## C4B63_45g202 (Leishmanolysin-like peptidase) in Trypanosoma cruzi

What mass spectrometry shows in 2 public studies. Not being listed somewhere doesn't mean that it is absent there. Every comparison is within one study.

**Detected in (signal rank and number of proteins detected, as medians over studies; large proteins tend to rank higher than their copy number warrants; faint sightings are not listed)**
• trypomastigotes  no. 1400 of 2300 (1 study)
• cultured cells  no. 1900 of 3200 (1 study)

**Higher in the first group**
• Trypanosoma cruzi Sylvio X10 metacyclic trypomastigotes purified from culture vs Trypanosoma cruzi Sylvio X10 epimastigotes from axenic culture | metacyclic trypomastigotes vs epimastigotes | 1.8-fold (n=4)
• Trypanosoma cruzi Sylvio X10 cell culture-derived trypomastigotes from infected H9-C2 cardiomyocyte cultures vs Trypanosoma cruzi Sylvio X10 epimastigotes from axenic culture | cell-derived trypomastigotes vs epimastigotes | 4.5-fold (n=4)